# Oxa1l (Mitochondrial inner membrane protein OXA1L), Cricetulus griseus

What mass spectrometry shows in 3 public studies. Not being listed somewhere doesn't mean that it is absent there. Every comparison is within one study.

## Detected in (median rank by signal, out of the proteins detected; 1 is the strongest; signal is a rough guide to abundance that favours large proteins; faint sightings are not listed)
- CHO-K1 cells [rank 2000 of 4400 (3 studies, 1800 to 2400)]
- CHO-K1GS cells [rank 3000 of 4700 (1 study)]

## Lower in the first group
- stationary phase (168 h) vs exponential growth phase (96 h) [non-antibody-producing CHO-K1GS cells grown in shake-flask culture]: 3× (n=4)